== Arabidopsis thaliana RAN1, GTP-binding nuclear protein Ran-1 [P41916] ==

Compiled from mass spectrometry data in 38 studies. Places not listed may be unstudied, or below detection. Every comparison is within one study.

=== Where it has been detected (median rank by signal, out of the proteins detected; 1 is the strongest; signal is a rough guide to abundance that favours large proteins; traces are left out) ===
- root; no. 130 of 5700 (6 studies, 41 to 450)
- seed; no. 140 of 4600 (2 studies)
- shoot; no. 150 of 5200 (4 studies, 110 to 200)
- embryo; no. 130 of 1900 (1 study)
- seedling; no. 260 of 4800 (12 studies, middle half 190 to 500)
- seedling (Arabidopsis thaliana with Actinacidiphila cocklensis); no. 200 of 2400 (1 study)
- seedling (Arabidopsis thaliana with Actinacidiphila bryophytorum); no. 210 of 2400 (1 study)
- rosette; no. 300 of 3200 (2 studies, 200 to 410)
- leaf; no. 390 of 3000 (7 studies, 190 to 580)
- leaf epidermis; no. 490 of 3700 (1 study)
- leaf epidermis (Arabidopsis thaliana with Fusarium graminearum); no. 580 of 3600 (1 study)
- whole plant; no. 980 of 7700 (2 studies, 130 to 1800)

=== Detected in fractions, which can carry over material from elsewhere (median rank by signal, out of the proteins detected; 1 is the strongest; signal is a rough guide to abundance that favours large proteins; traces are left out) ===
- cultured cells, clathrin-coated vesicles; no. 180 of 3400 (1 study)
- leaf, apoplastic fluid; no. 340 of 1300 (1 study)
- shoot, thylakoids; no. 500 of 2600 (1 study)
- cotyledon, soluble fraction; no. 490 of 1800 (1 study)

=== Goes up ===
- G. diazotrophicus PAL5 volatiles (21 days) vs no volatiles, in roots of Arabidopsis thaliana seedlings: 2.7× (n=3)

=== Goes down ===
- imbibed (48 h) vs after-ripened seeds, monosomal fraction, in seeds of Arabidopsis thaliana accession Cvi-0: 1.9× (n=3)
- 72 h white light vs 0 h (etiolated), in whole seedlings of Arabidopsis thaliana Col-0 grown 3 days in the dark: 1.7× (n=3)

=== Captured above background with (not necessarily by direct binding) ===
- CASP1-TurboID vs cytosolic TurboID, in streptavidin pull-downs from roots of Arabidopsis thaliana seedlings fed biotin: 65× (n=3)

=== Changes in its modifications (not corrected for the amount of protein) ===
- K452 ubiquitination (K-ε-GG) (Q9S7J8): dexamethasone (10 µM, 6 h, VND7 induction) vs mock, in VND7-VP16-GR line, in 10-day-old Arabidopsis thaliana seedlings: 2.6× higher (n=4)